# lsm14ab C19orf13-like protein, Danio rerio

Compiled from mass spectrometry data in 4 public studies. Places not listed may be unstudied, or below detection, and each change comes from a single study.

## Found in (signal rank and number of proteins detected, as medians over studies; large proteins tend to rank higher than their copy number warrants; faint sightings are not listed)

* embryo: #850 of 3800 (1 study)
* PAC2 cells: #2000 of 6400 (1 study)
* larval trunk: #2000 of 5700 (1 study)
* atrium: #3300 of 5300 (1 study)